Saccharomyces cerevisiae GLC8 (Protein GLC8)

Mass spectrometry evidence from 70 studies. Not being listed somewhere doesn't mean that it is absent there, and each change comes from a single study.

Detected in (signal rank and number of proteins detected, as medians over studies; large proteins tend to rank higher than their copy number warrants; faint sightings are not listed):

- colonies  rank 310 of 2500 (1 study)
- meiotic cells  rank 920 of 2600 (1 study)
- cultured cells  rank 1200 of 3300 (59 studies, middle half 790 to 1400)

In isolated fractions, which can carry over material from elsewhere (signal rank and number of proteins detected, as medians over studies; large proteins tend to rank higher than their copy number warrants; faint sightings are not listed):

- cultured cells, cytosol  rank 710 of 2600 (1 study)

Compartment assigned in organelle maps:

- cytosol  yeast cells

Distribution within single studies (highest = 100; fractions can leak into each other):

- fractions of cultured cells: whole 100, crude membranes 14, carbonate-washed membranes 5, ER membranes, Rtn1 immunoisolation 2
- fractions of cultured cells: 50 kDa filter retentate 100, 30 kDa filter retentate 79, 100 kDa filter retentate 41
- fractions of cultured cells: cytosol 100, 3,000 g pellet 25, 1,000 g pellet 22, 12,000 g pellet 22, down to 78,000 g pellet 8

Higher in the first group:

- tunicamycin (4 h) vs untreated — wild-type Saccharomyces cerevisiae cells grown in SCD medium — 2.1-fold (n=4)
- tunicamycin (4 h) vs untreated, in rpn4 deletion cells — wild-type Saccharomyces cerevisiae cells grown in SCD medium — 1.9-fold (n=4)
- 42 °C for 60 min vs 25 °C, Hsf1-depleted Msn2/4-deleted cells — Saccharomyces cerevisiae cells — 1.8-fold (n=3)
- 37 °C for 60 min vs 25 °C, Hsf1-depleted Msn2/4-deleted cells — Saccharomyces cerevisiae cells — 1.9-fold (n=3)
- desiccated and rehydrated soluble fraction vs total lysate — clarified lysate of Saccharomyces cerevisiae BY4742 cells from log-phase culture — 1.8-fold (n=3)
- 8 mM DTT (2 h) vs untreated — whole-cell homogenate of Saccharomyces cerevisiae (strain SSY122) cells grown in SCD medium — 1.5-fold (n=3)
- 2 ug/ml tunicamycin (3 h) vs untreated — whole-cell homogenate of Saccharomyces cerevisiae (strain SSY122) cells grown in SCD medium — 1.6-fold (n=3)
- ethanol vs glucose as carbon source, wild type — Saccharomyces cerevisiae cells — 1.7-fold (n=4)
- prior heat shock vs no heat shock, 1 h glucose starvation — haploid Saccharomyces cerevisiae cells grown in SCD medium — 2.7-fold (n=4)
- prior heat shock vs no heat shock, 20 h glucose starvation — haploid Saccharomyces cerevisiae cells grown in SCD medium — 2.2-fold (n=4)

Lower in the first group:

- 42 °C for 60 min vs 25 °C, wild type — Saccharomyces cerevisiae cells — quantified only in WT pellet 25C (n=3)
- 2 h recovery vs YPE growth, wild type — Saccharomyces cerevisiae cells — 1.5-fold (n=3)
- PAN3 deletion vs wild type — Saccharomyces cerevisiae cells — 1.5-fold (n=4)
- PMR1 deletion vs wild type — Saccharomyces cerevisiae cells grown on synthetic minimal glucose medium for 24 h — 1.3-fold (n=3)
- atg13 deletion vs wild type, both under nitrogen starvation — Saccharomyces cerevisiae W303-derived yeast cells — 1.5-fold (n=3)
- atg13 pho81 double deletion vs wild type, both under nitrogen starvation — Saccharomyces cerevisiae W303-derived yeast cells — 1.5-fold (n=3)

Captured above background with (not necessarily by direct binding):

- Tpk1-TurboID pull-down vs wild type without TurboID — streptavidin pull-downs from Saccharomyces cerevisiae cells — 3.7-fold (n=2)

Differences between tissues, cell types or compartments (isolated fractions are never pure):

- Elo3-isolated ER membranes vs whole cell lysate — Saccharomyces cerevisiae cells expressing Elo3 bait grown in SCD complete medium — 12-fold lower (n=3)
- Rtn1-isolated ER membranes vs whole cell lysate — Saccharomyces cerevisiae cells expressing Rtn1 bait grown in SCD complete medium — 17-fold lower (n=3)

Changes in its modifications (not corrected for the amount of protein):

- S12 phosphorylation (P41818): starvation vs exponential growth — Saccharomyces cerevisiae BY4741 cells — 6.2-fold lower (n=2)
- S184 phosphorylation (P41818): nocodazole mitotic arrest (90 min) vs early S-phase (30 min) after release from G1 — W303 Saccharomyces cerevisiae cells synchronized in G1 with alpha factor and released — 1.7-fold higher (n=3)
- S184 phosphorylation (P41818): 8 days of starvation vs exponential growth, both untreated — Saccharomyces cerevisiae cells grown in SD medium — 1.6-fold higher (n=3)
- S224 phosphorylation (P41818): nocodazole mitotic arrest (90 min) vs early S-phase (30 min) after release from G1 — W303 Saccharomyces cerevisiae cells synchronized in G1 with alpha factor and released — 1.7-fold higher (n=3)
- S224 phosphorylation (P41818): 8 days of starvation vs exponential growth, both untreated — Saccharomyces cerevisiae cells grown in SD medium — 2.8-fold higher (n=3)
- S224 phosphorylation (P41818): heat shock vs exponential growth, both untreated — Saccharomyces cerevisiae cells grown in SD medium — 3.2-fold higher (n=3)
- S74 phosphorylation (P41818): 8 days of starvation vs exponential growth, both untreated — Saccharomyces cerevisiae cells grown in SD medium — quantified only in day 8 untreated (n=3)
- T104 phosphorylation (P41818): nitrogen starvation vs exponential growth, wild type — Saccharomyces cerevisiae wild-type cells grown in synthetic dextrose complete medium — 2.7-fold lower (n=6)
- T118 phosphorylation (P41818): starvation vs exponential growth — Saccharomyces cerevisiae BY4741 cells — 3.3-fold higher (n=2)